**TG 18:1_18:3_18:1**

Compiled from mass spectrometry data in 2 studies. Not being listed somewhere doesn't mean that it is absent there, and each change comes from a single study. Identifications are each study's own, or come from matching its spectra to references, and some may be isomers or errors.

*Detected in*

  blood plasma (Homo sapiens)	1 study
  lung (Mus musculus)	1 study
  lung (Mus musculus with Mycobacterium tuberculosis)	1 study

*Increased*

  blood plasma of adult human donors; diabetic kidney disease vs healthy control: 1.6× (n=15)